# Disheveled-associated activator of morphogenesis 1 (DAAM1) in Sus scrofa

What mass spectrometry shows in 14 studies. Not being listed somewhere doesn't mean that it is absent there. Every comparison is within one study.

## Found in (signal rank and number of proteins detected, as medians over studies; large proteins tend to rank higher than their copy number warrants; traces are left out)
• anterior pituitary cells — #1200 of 6400 (1 study)
• granulosa cells — #1100 of 4300 (1 study)
• artery — #1000 of 2100 (1 study)
• left ventricle — #2800 of 5000 (1 study)
• caudate nucleus — #3000 of 5100 (1 study)
• pancreas — #3600 of 6500 (2 studies, 3300 to 3900)
• right ventricle — #3200 of 5000 (1 study)
• endometrium — #3300 of 5100 (1 study)
• left atrium — #3500 of 5200 (1 study)
• pituitary gland — #3900 of 6400 (1 study)
• lung — #4200 of 6100 (1 study)
• pancreatic ductal organoids — #5400 of 8300 (1 study)

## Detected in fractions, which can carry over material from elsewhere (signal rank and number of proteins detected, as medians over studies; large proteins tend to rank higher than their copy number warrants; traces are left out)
• gastric parietal cells, tubulovesicles — #340 of 2400 (1 study)
• gastric parietal cells, stimulation-associated vesicles — #380 of 2400 (1 study)
• seminal plasma, extracellular vesicles — #450 of 1700 (2 studies, 430 to 460)